## CT45 knockdown versus control siRNA: phosphoproteome of untreated human 59M ovarian cancer cells [1-411 of 1234]

59M ovarian cancer cells, which naturally express the cancer/testis antigen CT45, were transfected with siRNA against CT45 or a control siRNA, and their phosphopeptides were quantified without drug treatment. CT45 binds the PP4 phosphatase complex and restrains its activity. Its loss is therefore expected to alter phosphorylation of PP4 substrates, including DNA damage response proteins.

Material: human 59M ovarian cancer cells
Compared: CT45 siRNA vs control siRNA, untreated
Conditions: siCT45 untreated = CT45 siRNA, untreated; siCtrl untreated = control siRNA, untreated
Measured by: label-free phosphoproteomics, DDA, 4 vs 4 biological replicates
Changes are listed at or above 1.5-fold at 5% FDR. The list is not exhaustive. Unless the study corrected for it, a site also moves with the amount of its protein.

Of 7775 phosphorylation sites compared, 629 were higher and 605 lower in “siCT45 untreated” than in “siCtrl untreated”.

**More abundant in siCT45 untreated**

| symbol | residue | accession | factor | replicates agreeing |
| --- | --- | --- | --- | --- |
| SPAG9 | S194 | O60271 | 23-fold | 4/4 |
| RACGAP1 | S600 and/or T601 | Q9H0H5 | 10-fold | 4/4 |
| ZCCHC8 | S427 | Q6NZY4 | 9.2-fold | 4/4 |
| ZC3H13 | S318 | Q5T200 | 8.7-fold | 4/4 |
| SNX29 | T641 | Q8TEQ0 | 7.8-fold | 2/2 |
| SRSF1 | S205 | Q07955 | 7.5-fold | 4/4 |
| SLK | S565 | Q9H2G2 | 7.4-fold | 2/2 |
| GNL1 | S33 | P36915 | 6.7-fold | 4/4 |
| CAMK2D | T331 | Q13557 | 6.2-fold | 4/4 |
| HMGA1 | T53 | P17096 | 6-fold | 4/4 |
| NEDD4L | S479 | Q96PU5 | 5.7-fold | 4/4 |
| CAP2 | T311 | P40123 | 5.3-fold | 3/3 |
| SPEN | S749 | Q96T58 | 5.3-fold | 3/3 |
| FNDC3A | S203 | Q9Y2H6 | 5.1-fold | 4/4 |
| SRRM1 | S743 | Q8IYB3 | 5.1-fold | 4/4 |
| MDC1 | S998 | Q14676 | 5.1-fold | 4/4 |
| SON | S2009 | P18583 | 5-fold | 4/4 |
| DNAJB2 | S311 | P25686 | 4.8-fold | 4/4 |
| MMTAG2 | S220 | Q9BU76 | 4.8-fold | 2/2 |
| CEP170 | S633 | Q5SW79 | 4.8-fold | 4/4 |
| FOXK2 | S398 | Q01167 | 4.7-fold | 4/4 |
| TCOF1 | S1471 | Q13428 | 4.6-fold | 4/4 |
| NFIC | S337 | P08651 | 4.5-fold | 4/4 |
| EIF2B4 | S130 | Q9UI10 | 4.4-fold | 4/4 |
| SMC4 | S27 | Q9NTJ3 | 4.4-fold | 4/4 |
| TGFB1I1 | S141 | O43294 | 4.3-fold | 4/4 |
| TGFB1I1 | S143 | O43294 | 4.3-fold | 4/4 |
| INF2 | S1147 | Q27J81 | 4.3-fold | 4/4 |
| ARHGAP1 | S50 | Q07960 | 4.2-fold | 4/4 |
| CCDC85A | S289 | Q96PX6 | 4.2-fold | 4/4 |
| ATP2B1 | S1178 | P20020 | 4.1-fold | 3/3 |
| SNAP23 | S23 | O00161 | 4.1-fold | 3/3 |
| SNAP23 | S20 | O00161 | 4.1-fold | 3/3 |
| TGFB1I1 | S137 | O43294 | 4.1-fold | 4/4 |
| HEATR6 | S336 | Q6AI08 | 4.1-fold | 4/4 |
| OSTM1 | S333 | Q86WC4 | 4-fold | 4/4 |
| SRRM2 | S994 | Q9UQ35 | 4-fold | 4/4 |
| ZNF185 | S519 | O15231 | 4-fold | 4/4 |
| PHLDB1 | T516 | Q86UU1 | 3.9-fold | 4/4 |
| NAV3 | S1189 | Q8IVL0 | 3.8-fold | 3/3 |
| HDGF | S132 | P51858 | 3.8-fold | 4/4 |
| BLTP3A | S1106 | Q6BDS2 | 3.8-fold | 4/4 |
| MMTAG2 | S216 | Q9BU76 | 3.8-fold | 2/2 |
| ATP2B1 | S1182 | P20020 | 3.8-fold | 3/3 |
| SRRM2 | S901 | Q9UQ35 | 3.8-fold | 4/4 |
| HEATR6 | S337 | Q6AI08 | 3.8-fold | 4/4 |
| NKTR | S467 | P30414 | 3.7-fold | 4/4 |
| TMF1 | S344 | P82094 | 3.7-fold | 4/4 |
| SPECC1 | T140 | Q5M775 | 3.7-fold | 3/3 |
| SHROOM2 | S1171 | Q13796 | 3.7-fold | 3/3 |
| SRRM2 | S2030 | Q9UQ35 | 3.6-fold | 2/2 |
| DCLK1 | S330 | O15075 | 3.6-fold | 4/4 |
| SNX19 | S699 | Q92543 | 3.6-fold | 4/4 |
| SON | S2011 and/or S2013 | P18583 | 3.6-fold | 4/4 |
| NKTR | S471 | P30414 | 3.6-fold | 4/4 |
| NKTR | S470 | P30414 | 3.6-fold | 4/4 |
| PDS5B | T1381 | Q9NTI5 | 3.5-fold | 4/4 |
| LUZP1 | T679 | Q86V48 | 3.5-fold | 4/4 |
| FILIP1L | S1049 | Q4L180 | 3.5-fold | 3/3 |
| ZNF592 | S331 and/or S334 | Q92610 | 3.5-fold | 4/4 |
| SRRM2 | S1537 | Q9UQ35 | 3.5-fold | 3/3 |
| EML4 | T897 | Q9HC35 | 3.4-fold | 4/4 |
| EML4 | T899 | Q9HC35 | 3.4-fold | 4/4 |
| PPP2R5D | S88 and/or S89 | Q14738 | 3.4-fold | 4/4 |
| ABLIM3 | S373 | O94929 | 3.4-fold | 4/4 |
| SRRM2 | S1982 | Q9UQ35 | 3.4-fold | 4/4 |
| SRRM2 | S322 | Q9UQ35 | 3.3-fold | 4/4 |
| LUZP1 | S690 | Q86V48 | 3.3-fold | 4/4 |
| CLASP2 | S952 and/or S955 | O75122 | 3.3-fold | 2/2 |
| TGFB1I1 | S192 | O43294 | 3.3-fold | 4/4 |
| CAP2 | T307 | P40123 | 3.3-fold | 4/4 |
| SRRM2 | S2690 | Q9UQ35 | 3.2-fold | 4/4 |
| DOCK7 | S898 | Q96N67 | 3.2-fold | 3/3 |
| PNN | S690 | Q9H307 | 3.2-fold | 4/4 |
| SRRM2 | S764 | Q9UQ35 | 3.2-fold | 4/4 |
| LUZP1 | T677 | Q86V48 | 3.2-fold | 4/4 |
| ZNF185 | T513 | O15231 | 3.1-fold | 4/4 |
| SRRM2 | S323 | Q9UQ35 | 3.1-fold | 4/4 |
| AAK1 | T674 | Q2M2I8 | 3.1-fold | 4/4 |
| GJA1 | S251 and/or S255 | P17302 | 3.1-fold | 4/4 |
| SRRM2 | S990 | Q9UQ35 | 3.1-fold | 2/2 |
| SRRM1 | T872 | Q8IYB3 | 3.1-fold | 4/4 |
| MDC1 | T301 | Q14676 | 3.1-fold | 4/4 |
| MDC1 | S299 | Q14676 | 3.1-fold | 4/4 |
| ARHGAP1 | S51 | Q07960 | 3.1-fold | 4/4 |
| MEAK7 | S446 | Q6P9B6 | 3.1-fold | 3/3 |
| CEP350 | S1256 and/or S1259 | Q5VT06 | 3-fold | 4/4 |
| SHROOM2 | S1173 | Q13796 | 3-fold | 4/4 |
| BLTP3A | S1103 | Q6BDS2 | 3-fold | 4/4 |
| MAP1B | S1620 | P46821 | 3-fold | 4/4 |
| GJA1 | S368 | P17302 | 3-fold | 4/4 |
| KIRREL1 | S642 | Q96J84 | 3-fold | 2/2 |
| CMTR1 | S28 | Q8N1G2 | 3-fold | 3/3 |
| SRRM2 | S455 | Q9UQ35 | 3-fold | 4/4 |
| SMC4 | S22 | Q9NTJ3 | 2.9-fold | 4/4 |
| CANX | S564 | P27824 | 2.9-fold | 4/4 |
| ZFP36L1 | S92 | Q07352 | 2.9-fold | 4/4 |
| NKTR | S468 | P30414 | 2.9-fold | 4/4 |
| TGS1 | S412 | Q96RS0 | 2.9-fold | 3/3 |
| TNS1 | S1228 | Q9HBL0 | 2.9-fold | 4/4 |
| PDXDC1 | S718 | Q6P996 | 2.9-fold | 4/4 |
| ZEB2 | T782 and/or S784 | O60315 | 2.9-fold | 4/4 |
| BMP2K | S1031 | Q9NSY1 | 2.9-fold | 4/4 |
| CBX3 | S93 | Q13185 | 2.9-fold | 4/4 |
| SRRM2 | T2738 and/or S2740 | Q9UQ35 | 2.9-fold | 4/4 |
| STXBP5 | T784 | Q5T5C0 | 2.9-fold | 3/3 |
| ATP7A | S1432 | Q04656 | 2.9-fold | 4/4 |
| UBE2J1 | T267 | Q9Y385 | 2.9-fold | 4/4 |
| SRRM2 | S1876 | Q9UQ35 | 2.9-fold | 3/3 |
| MAP1B | S1618 | P46821 | 2.9-fold | 4/4 |
| SQSTM1 | T269 | Q13501 | 2.9-fold | 4/4 |
| TJP1 | S166 and/or S168 | Q07157 | 2.9-fold | 4/4 |
| CEP170 | T1055 | Q5SW79 | 2.9-fold | 2/2 |
| ZNF185 | T447 | O15231 | 2.9-fold | 4/4 |
| TMPO | S79 | P42167 | 2.9-fold | 3/3 |
| SRRM2 | S1694 | Q9UQ35 | 2.8-fold | 4/4 |
| ARK2N | S66 | Q96B23 | 2.8-fold | 4/4 |
| RPS6 | S242 | P62753 | 2.8-fold | 4/4 |
| CEP170 | S630 | Q5SW79 | 2.8-fold | 4/4 |
| TP53BP1 | S831 | Q12888 | 2.8-fold | 4/4 |
| PDXDC1 | S721 | Q6P996 | 2.8-fold | 4/4 |
| GTSE1 | S611 | Q9NYZ3 | 2.8-fold | 4/4 |
| CDK12 | S355 and/or S357 and/or S359 | Q9NYV4 | 2.8-fold | 3/3 |
| BMP2K | S1029 | Q9NSY1 | 2.8-fold | 4/4 |
| AAK1 | S676 | Q2M2I8 | 2.8-fold | 4/4 |
| SLC38A1 | S56 | Q9H2H9 | 2.7-fold | 3/3 |
| SRRM2 | S1675 | Q9UQ35 | 2.7-fold | 4/4 |
| MAP1B | S747 | P46821 | 2.7-fold | 4/4 |
| SPP1 | S308 | P10451 | 2.7-fold | 4/4 |
| SCRIB | T1545 | Q14160 | 2.7-fold | 4/4 |
| SCRIB | S1541 | Q14160 | 2.7-fold | 4/4 |
| ROCK1 | S1336 | Q13464 | 2.7-fold | 4/4 |
| ATG9A | S14 | Q7Z3C6 | 2.7-fold | 4/4 |
| GJA1 | S365 | P17302 | 2.7-fold | 4/4 |
| GJA1 | S364 | P17302 | 2.7-fold | 4/4 |
| SRRM2 | S1596 | Q9UQ35 | 2.7-fold | 2/2 |
| PDXDC1 | S722 | Q6P996 | 2.7-fold | 4/4 |
| REPS1 | S537 | Q96D71 | 2.7-fold | 4/4 |
| SRRM2 | S1693 | Q9UQ35 | 2.6-fold | 4/4 |
| PHLDB1 | S1004 | Q86UU1 | 2.6-fold | 4/4 |
| DST | S7525 | Q03001 | 2.6-fold | 3/3 |
| SRRM2 | S357 | Q9UQ35 | 2.6-fold | 3/3 |
| MAP4K4 | S855 | O95819 | 2.6-fold | 4/4 |
| EIF4G1 | T207 | Q04637 | 2.6-fold | 4/4 |
| MDC1 | S955 | Q14676 | 2.6-fold | 3/3 |
| TOP2A | S1449 | P11388 | 2.6-fold | 2/2 |
| MAP1S | S472 | Q66K74 | 2.6-fold | 4/4 |
| NDRG1 | S342 | Q92597 | 2.6-fold | 3/3 |
| CHTF18 | S63 | Q8WVB6 | 2.6-fold | 4/4 |
| MAP1A | S2259 | P78559 | 2.6-fold | 2/2 |
| MORC2 | S730 | Q9Y6X9 | 2.6-fold | 4/4 |
| MORC2 | S725 | Q9Y6X9 | 2.6-fold | 4/4 |
| RBM15 | S659 | Q96T37 | 2.6-fold | 2/2 |
| PHLDB1 | S1002 | Q86UU1 | 2.6-fold | 4/4 |
| BMP2K | S1032 | Q9NSY1 | 2.5-fold | 4/4 |
| SLC39A7 | S275 and/or S276 | Q92504 | 2.5-fold | 4/4 |
| AFF4 | S490 | Q9UHB7 | 2.5-fold | 3/3 |
| ATP7A | S1435 | Q04656 | 2.5-fold | 4/4 |
| DCLK1 | S332 | O15075 | 2.5-fold | 4/4 |
| SRRM2 | S1911 | Q9UQ35 | 2.5-fold | 2/2 |
| NFIB | S333 | O00712 | 2.5-fold | 3/3 |
| FARP1 | S433 | Q9Y4F1 | 2.5-fold | 4/4 |
| TJP1 | S125 and/or S131 | Q07157 | 2.5-fold | 3/3 |
| SRRM1 | S653 | Q8IYB3 | 2.5-fold | 4/4 |
| TRIP10 | S375 and/or S378 | Q15642 | 2.5-fold | 4/4 |
| GNL1 | S32 | P36915 | 2.5-fold | 4/4 |
| GNL1 | S34 | P36915 | 2.5-fold | 4/4 |
| ZNF318 | S2189 and/or S2192 | Q5VUA4 | 2.5-fold | 4/4 |
| TJP2 | S292 and/or S294 and/or S296 | Q9UDY2 | 2.5-fold | 3/3 |
| BCL7C | T118 | Q8WUZ0 | 2.5-fold | 4/4 |
| PCDH1 | S973 | Q08174 | 2.5-fold | 4/4 |
| SHROOM3 | S910 and/or S913 | Q8TF72 | 2.5-fold | 3/3 |
| BCL7C | S122 | Q8WUZ0 | 2.5-fold | 4/4 |
| SRPK2 | S494 and/or S497 | P78362 | 2.4-fold | 4/4 |
| DCLK1 | S358 | O15075 | 2.4-fold | 4/4 |
| DLG5 | T984 | Q8TDM6 | 2.4-fold | 4/4 |
| DLG5 | S1000 | Q8TDM6 | 2.4-fold | 4/4 |
| SRRM1 | S748 | Q8IYB3 | 2.4-fold | 4/4 |
| PDXDC1 | S724 | Q6P996 | 2.4-fold | 4/4 |
| LSM14A | S178 | Q8ND56 | 2.4-fold | 4/4 |
| ASPH | S29 | Q12797 | 2.4-fold | 4/4 |
| GJA1 | S372 and/or S373 | P17302 | 2.4-fold | 3/3 |
| TCOF1 | S178 | Q13428 | 2.4-fold | 3/3 |
| DSG2 | S703 | Q14126 | 2.4-fold | 4/4 |
| CARMIL1 | S1261 | Q5VZK9 | 2.4-fold | 4/4 |
| SRRM2 | S1081 | Q9UQ35 | 2.4-fold | 3/3 |
| MOCOS | S530 | Q96EN8 | 2.4-fold | 4/4 |
| KMT2A | S3518 | Q03164 | 2.4-fold | 4/4 |
| CBX3 | S99 | Q13185 | 2.4-fold | 4/4 |
| NKTR | S1061 and/or S1062 | P30414 | 2.4-fold | 4/4 |
| SQSTM1 | S275 | Q13501 | 2.4-fold | 4/4 |
| AFF4 | S487 | Q9UHB7 | 2.3-fold | 4/4 |
| SRRM1 | S713 and/or S715 | Q8IYB3 | 2.3-fold | 4/4 |
| LRRFIP1 | S564 | Q32MZ4 | 2.3-fold | 4/4 |
| SPEN | S725 | Q96T58 | 2.3-fold | 4/4 |
| SPP1 | S303 | P10451 | 2.3-fold | 4/4 |
| HNRNPU | S3 | Q00839 | 2.3-fold | 4/4 |
| SLK | S344 | Q9H2G2 | 2.3-fold | 4/4 |
| PNN | S694 | Q9H307 | 2.3-fold | 3/3 |
| GJA1 | S369 | P17302 | 2.3-fold | 4/4 |
| L1CAM | S1243 | P32004 | 2.3-fold | 4/4 |
| L1CAM | S1244 | P32004 | 2.3-fold | 4/4 |
| DNAJB2 | S313 | P25686 | 2.3-fold | 4/4 |
| SRRM2 | S1073 | Q9UQ35 | 2.3-fold | 4/4 |
| EPB41L2 | S715 | O43491 | 2.3-fold | 4/4 |
| NCOA5 | S29 and/or S34 | Q9HCD5 | 2.3-fold | 4/4 |

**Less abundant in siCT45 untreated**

| gene | site | accession | factor | replicates agreeing |
| --- | --- | --- | --- | --- |
| LIMA1 | S490 | Q9UHB6 | 60-fold | 2/2 |
| HDAC7 | S155 | Q8WUI4 | 14-fold | 4/4 |
| DOCK5 | S1781 | Q9H7D0 | 13-fold | 2/2 |
| CT45A1/CT45A10 | S24 | Q5HYN5 | 11-fold | 4/4 |
| CCDC86 | S47 | Q9H6F5 | 7.8-fold | 3/3 |
| SYNPO | S890 | Q8N3V7 | 6.6-fold | 2/2 |
| SYNPO | S893 | Q8N3V7 | 6.6-fold | 2/2 |
| BAIAP2 | S325 | Q9UQB8 | 6.5-fold | 2/2 |
| ETV6 | T18 and/or S22 | P41212 | 5.8-fold | 4/4 |
| MECP2 | S360 | P51608 | 5.6-fold | 2/2 |
| TBC1D10B | S658 | Q4KMP7 | 5.4-fold | 4/4 |
| URB1-AS1 | T6 | Q96HZ7 | 5.2-fold | 4/4 |
| EPB41L4A | S464 and/or S468 | Q9HCS5 | 4.6-fold | 4/4 |
| NEFH | S532 | P12036 | 4.3-fold | 3/3 |
| DCDC2 | S300 | Q9UHG0 | 4-fold | 3/3 |
| PDHA1 | S232 | P08559 | 4-fold | 2/2 |
| MYCBP2 | S2812 | O75592 | 3.9-fold | 2/2 |
| CLIP1/CLIP2 | S348 | P30622 | 3.8-fold | 3/3 |
| MARCKSL1 | T148 | P49006 | 3.8-fold | 2/2 |
| BAZ1B | S1342 | Q9UIG0 | 3.8-fold | 4/4 |
| NCOA7 | S384 | Q8NI08 | 3.7-fold | 4/4 |
| PPFIBP1 | S540 | Q86W92 | 3.7-fold | 4/4 |
| ARVCF | S343 | O00192 | 3.7-fold | 4/4 |
| TBC1D10B | S678 | Q4KMP7 | 3.6-fold | 3/3 |
| RREB1 | S1475 | Q92766 | 3.5-fold | 2/2 |
| CD2AP | S458 | Q9Y5K6 | 3.5-fold | 4/4 |
| MAPK8IP3 | S365 | Q9UPT6 | 3.4-fold | 2/2 |
| NIBAN1 | S639 | Q9BZQ8 | 3.3-fold | 4/4 |
| ANKRD34B | S502 | A5PLL1 | 3.3-fold | 3/3 |
| EML4 | S94 | Q9HC35 | 3.3-fold | 2/2 |
| FYTTD1 | S23 | Q96QD9 | 3.3-fold | 4/4 |
| CIC | S1813 | Q96RK0 | 3.2-fold | 4/4 |
| ENSA | S109 | O43768 | 3.2-fold | 4/4 |
| PPME1 | S243 | Q9Y570 | 3.1-fold | 4/4 |
| CELSR1 | S2761 and/or S2764 | Q9NYQ6 | 3.1-fold | 3/3 |
| ATXN1 | S238 | P54253 | 3.1-fold | 4/4 |
| DIP2B | S187 | Q9P265 | 3.1-fold | 4/4 |
| ZNF608 | S627 | Q9ULD9 | 3-fold | 4/4 |
| BCAR3 | S370 | O75815 | 3-fold | 3/3 |
| MPHOSPH8 | S51 | Q99549 | 3-fold | 4/4 |
| COG5 | S49 | Q9UP83 | 3-fold | 2/2 |
| PRKCD | S645 | Q05655 | 3-fold | 4/4 |
| SIPA1L2 | S162 | Q9P2F8 | 3-fold | 3/3 |
| SRRM2 | S931 | Q9UQ35 | 2.9-fold | 4/4 |
| PTPRJ | S1009 | Q12913 | 2.9-fold | 3/3 |
| LIMA1 | S686 | Q9UHB6 | 2.9-fold | 4/4 |
| SEC16A | S595 | O15027 | 2.9-fold | 4/4 |
| CEP170 | S785 | Q5SW79 | 2.9-fold | 4/4 |
| CFL1 | S24 | P23528 | 2.8-fold | 4/4 |
| WDR44 | S3 | Q5JSH3 | 2.8-fold | 4/4 |
| MARCKSL1 | S22 | P49006 | 2.8-fold | 4/4 |
| NCAPD3 | S728 | P42695 | 2.8-fold | 4/4 |
| ANKFY1 | S861 | Q9P2R3 | 2.8-fold | 4/4 |
| STRIP2 | S318 | Q9ULQ0 | 2.8-fold | 3/3 |
| SH3BP4 | S246 | Q9P0V3 | 2.7-fold | 4/4 |
| CEBPB | S231 | P17676 | 2.7-fold | 3/3 |
| TNIK | S769 | Q9UKE5 | 2.7-fold | 3/3 |
| RAD23A | S123 | P54725 | 2.7-fold | 3/3 |
| MACF1 | S77 | O94854-2 | 2.7-fold | 3/3 |
| NIBAN1 | S582 | Q9BZQ8 | 2.7-fold | 4/4 |
| ATXN1 | S253 | P54253 | 2.6-fold | 4/4 |
| L1RE1 | S18 | Q9UN81 | 2.6-fold | 4/4 |
| ARVCF | S203 | O00192 | 2.6-fold | 4/4 |
| PPFIBP1 | S361 | Q86W92 | 2.6-fold | 3/3 |
| PPFIBP1 | S363 | Q86W92 | 2.6-fold | 3/3 |
| CCDC6 | S359 | Q16204 | 2.6-fold | 4/4 |
| SLC4A7 | T1167 and/or S1176 | Q9Y6M7 | 2.6-fold | 4/4 |
| SEC16A | S2083 | O15027 | 2.6-fold | 3/3 |
| MARCKSL1 | S36 | P49006 | 2.6-fold | 3/3 |
| SEPTIN9 | S327 | Q9UHD8 | 2.6-fold | 4/4 |
| SLC16A3 | S436 | O15427 | 2.6-fold | 3/3 |
| MPHOSPH8 | S164 | Q99549 | 2.6-fold | 4/4 |
| PIKFYVE | S1754 | Q9Y2I7 | 2.5-fold | 4/4 |
| REPS2 | S489 | Q8NFH8 | 2.5-fold | 3/3 |
| MYO1C | S736 | O00159 | 2.5-fold | 4/4 |
| TBC1D10B | S661 | Q4KMP7 | 2.5-fold | 4/4 |
| PPP1R14A | S128 | Q96A00 | 2.5-fold | 4/4 |
| STX17 | S289 | P56962 | 2.5-fold | 4/4 |
| TCEAL1 | S28 | Q15170 | 2.5-fold | 4/4 |
| SPAG9 | S388 and/or S391 | O60271 | 2.5-fold | 3/3 |
| RSF1 | S748 | Q96T23 | 2.5-fold | 2/2 |
| PEX14 | S265 | O75381 | 2.5-fold | 4/4 |
| RPRD1B | S134 | Q9NQG5 | 2.5-fold | 3/3 |
| CAVIN1 | S365 | Q6NZI2 | 2.5-fold | 4/4 |
| AHNAK | S5077 | Q09666 | 2.5-fold | 4/4 |
| RBM6 | S891 | P78332 | 2.5-fold | 4/4 |
| PKM | S249 | P14618 | 2.5-fold | 4/4 |
| SLC4A7 | S84 | Q9Y6M7 | 2.5-fold | 2/2 |
| KHDRBS1 | S20 | Q07666 | 2.5-fold | 4/4 |
| ARHGAP29 | S356 | Q52LW3 | 2.5-fold | 2/2 |
| PPP1R14A | S26 | Q96A00 | 2.5-fold | 4/4 |
| DOCK6 | S178 | Q96HP0 | 2.4-fold | 3/3 |
| MTCL1 | S756 | Q9Y4B5 | 2.4-fold | 3/3 |
| H3C1 | S29 | P68431 | 2.4-fold | 4/4 |
| TACC2 | S2226 | O95359 | 2.4-fold | 3/3 |
| MAP7 | S183 | Q14244 | 2.4-fold | 3/3 |
| STK10 | T952 | O94804 | 2.4-fold | 3/3 |
| TANC1 | S207 | Q9C0D5 | 2.4-fold | 4/4 |
| TNIK | S548 | Q9UKE5 | 2.4-fold | 4/4 |
| ARHGAP29 | S1185 | Q52LW3 | 2.4-fold | 4/4 |
| ARHGAP29 | S357 | Q52LW3 | 2.4-fold | 4/4 |
| BNIP3 | S95 | Q12983 | 2.4-fold | 3/3 |
| TUT4 | S49 | Q5TAX3 | 2.4-fold | 4/4 |
| ZNF217 | S795 | O75362 | 2.4-fold | 3/3 |
| LIMA1 | S362 | Q9UHB6 | 2.4-fold | 4/4 |
| MYBBP1A | S775 | Q9BQG0 | 2.4-fold | 3/3 |
| EDC3 | S131 | Q96F86 | 2.4-fold | 4/4 |
| TRPS1 | S1066 | Q9UHF7 | 2.4-fold | 4/4 |
| PRRC2B | S1395 | Q5JSZ5 | 2.4-fold | 4/4 |
| MAGI1 | S1361 | Q96QZ7 | 2.4-fold | 3/3 |
| HDGFL2 | S625 | Q7Z4V5 | 2.4-fold | 4/4 |
| EMD | S171 | P50402 | 2.4-fold | 4/4 |
| HTATSF1 | S529 | O43719 | 2.4-fold | 3/3 |
| TBC1D10B | S707 | Q4KMP7 | 2.4-fold | 3/3 |
| IRF2BP2 | S175 | Q7Z5L9 | 2.3-fold | 4/4 |
| KRT8 | S274 | P05787 | 2.3-fold | 4/4 |
| ZNF608 | S964 | Q9ULD9 | 2.3-fold | 3/3 |
| SSB | S366 | P05455 | 2.3-fold | 4/4 |
| STIM1 | S512 | Q13586 | 2.3-fold | 4/4 |
| FHOD3 | S763 | Q2V2M9 | 2.3-fold | 2/2 |
| MARK2 | S390 | Q7KZI7 | 2.3-fold | 2/2 |
| LIMCH1 | S169 | Q9UPQ0 | 2.3-fold | 3/3 |
| GRIP1 | S43 | Q9Y3R0 | 2.3-fold | 2/2 |
| PGM1 | S117 | P36871 | 2.3-fold | 4/4 |
| PROSER2 | S179 | Q86WR7 | 2.3-fold | 3/3 |
| TRIM2 | S440 | Q9C040 | 2.3-fold | 4/4 |
| SKP2 | S64 | Q13309 | 2.3-fold | 3/3 |
| BIN1 | S333 | O00499 | 2.3-fold | 4/4 |
| ARID1A | S363 | O14497 | 2.3-fold | 4/4 |
| PTGIS | S221 | Q16647 | 2.3-fold | 4/4 |
| TASOR | S927 | Q9UK61 | 2.3-fold | 4/4 |
| TNRC6B | S1336 | Q9UPQ9 | 2.3-fold | 3/3 |
| BAIAP2 | S366 | Q9UQB8 | 2.3-fold | 4/4 |
| HSPH1 | S809 | Q92598 | 2.3-fold | 4/4 |
| TNFAIP3 | S645 | P21580 | 2.3-fold | 2/2 |
| HSD17B4 | S318 | P51659 | 2.3-fold | 4/4 |
| TMEM115 | T329 | Q12893 | 2.3-fold | 4/4 |
| KLC4 | S519 | Q9NSK0 | 2.3-fold | 4/4 |
| ATP2B4 | S328 | P23634 | 2.3-fold | 3/3 |
| LSR | S643 and/or S646 | Q86X29 | 2.3-fold | 3/3 |
| CDC42EP4 | S118 | Q9H3Q1 | 2.3-fold | 4/4 |
| SYNE1 | T8360 | Q8NF91 | 2.3-fold | 2/2 |
| OSBPL10 | S30 | Q9BXB5 | 2.3-fold | 3/3 |
| MAP7D1 | S399 | Q3KQU3 | 2.3-fold | 4/4 |
| RSRC2 | S4 | Q7L4I2 | 2.3-fold | 4/4 |
| EIF4G1 | S1209 | Q04637 | 2.3-fold | 4/4 |
| MYO18A | S1069 | Q92614 | 2.3-fold | 3/3 |
| SH3KBP1 | S230 | Q96B97 | 2.2-fold | 3/3 |
| KIF21A | S1239 | Q7Z4S6 | 2.2-fold | 3/3 |
| NUDC | S139 | Q9Y266 | 2.2-fold | 2/2 |
| PPP1R12C | T560 | Q9BZL4 | 2.2-fold | 4/4 |
| UBAP2L | S493 | Q14157 | 2.2-fold | 4/4 |
| SNTB2 | S110 | Q13425 | 2.2-fold | 4/4 |
| RBM12B | S638 | Q8IXT5 | 2.2-fold | 4/4 |
| PI4KB | S428 | Q9UBF8 | 2.2-fold | 4/4 |
| AGAP1 | S521 | Q9UPQ3 | 2.2-fold | 3/3 |
| FUNDC1 | S13 | Q8IVP5 | 2.2-fold | 3/3 |
| SPAG9 | S387 | O60271 | 2.2-fold | 3/3 |
| RRM2 | S20 | P31350 | 2.2-fold | 4/4 |
| TNIK | S600 | Q9UKE5 | 2.2-fold | 4/4 |
| CTNND1 | T177 | O60716 | 2.2-fold | 3/3 |
| CLASP1 | S594 | Q7Z460 | 2.2-fold | 4/4 |
| IRF2BP1 | S436 | Q8IU81 | 2.2-fold | 4/4 |
| ABI1 | S225 | Q8IZP0 | 2.2-fold | 4/4 |
| PTPN13 | S969 | Q12923 | 2.2-fold | 4/4 |
| MXRA7 | S128 | P84157 | 2.2-fold | 3/3 |
| DENND5A | T1079 | Q6IQ26 | 2.2-fold | 3/3 |
| NCOR2 | S1173 | Q9Y618 | 2.2-fold | 4/4 |
| DIDO1 | S1260 | Q9BTC0 | 2.2-fold | 2/2 |
| FHOD1 | S367 | Q9Y613 | 2.2-fold | 4/4 |
| CDK13 | S525 | Q14004 | 2.2-fold | 2/2 |
| DCP1A | S315 and/or S319 | Q9NPI6 | 2.2-fold | 4/4 |
| MYBBP1A | S11 | Q9BQG0 | 2.2-fold | 4/4 |
| RBM5 | S624 | P52756 | 2.2-fold | 4/4 |
| STK32C | S18 | Q86UX6 | 2.2-fold | 2/2 |
| NUP98 | S653 | P52948 | 2.2-fold | 4/4 |
| U2AF2 | S2 | P26368 | 2.2-fold | 4/4 |
| TNKS1BP1 | S369 | Q9C0C2 | 2.2-fold | 2/2 |
| NIBAN1 | S926 | Q9BZQ8 | 2.2-fold | 3/3 |
| BAIAP2 | S454 | Q9UQB8 | 2.2-fold | 4/4 |
| ZSWIM8 | S567 | A7E2V4 | 2.1-fold | 4/4 |
| INPP5F | S935 | Q9Y2H2 | 2.1-fold | 4/4 |
| DENND1A | S592 | Q8TEH3 | 2.1-fold | 3/3 |
| TMEM237 | S62 | Q96Q45 | 2.1-fold | 4/4 |
| CRTC1 | S591 | Q6UUV9 | 2.1-fold | 2/2 |
| SLC4A7 | S233 | Q9Y6M7 | 2.1-fold | 3/3 |
| ARHGAP29 | S519 | Q52LW3 | 2.1-fold | 3/3 |
| SSH2 | S461 | Q76I76 | 2.1-fold | 2/2 |
| BCL3 | S41 | P20749 | 2.1-fold | 4/4 |
| PPP1R14A | S136 | Q96A00 | 2.1-fold | 4/4 |
| CCAR2 | S124 | Q8N163 | 2.1-fold | 3/3 |
| SEC16A | T593 | O15027 | 2.1-fold | 4/4 |
| PI4KA | S260 | P42356 | 2.1-fold | 4/4 |
| LIMCH1 | S973 | Q9UPQ0 | 2.1-fold | 4/4 |
| TRAFD1 | S327 | O14545 | 2.1-fold | 4/4 |
| ZDHHC5 | S432 | Q9C0B5 | 2.1-fold | 3/3 |
| ARHGAP29 | S499 | Q52LW3 | 2.1-fold | 2/2 |
| DNAJC21 | S511 | Q5F1R6 | 2.1-fold | 2/2 |
| HDGFL2 | S240 | Q7Z4V5 | 2.1-fold | 4/4 |
| MARCKSL1 | S104 | P49006 | 2.1-fold | 4/4 |
| TNIK | S707 | Q9UKE5 | 2.1-fold | 3/3 |
| TAF7 | S264 | Q15545 | 2.1-fold | 3/3 |
| VIM | S430 | P08670 | 2.1-fold | 4/4 |
| PPHLN1 | S172 | Q8NEY8 | 2.1-fold | 4/4 |
| MAP3K1 | S1018 | Q13233 | 2.1-fold | 4/4 |

Phosphorylation of CT45 itself at S24 falls about elevenfold, confirming the knockdown. Among sites that rise is MDC1 S998, on a mediator of the DNA damage checkpoint. Off-target effects of the siRNA cannot be excluded for individual sites.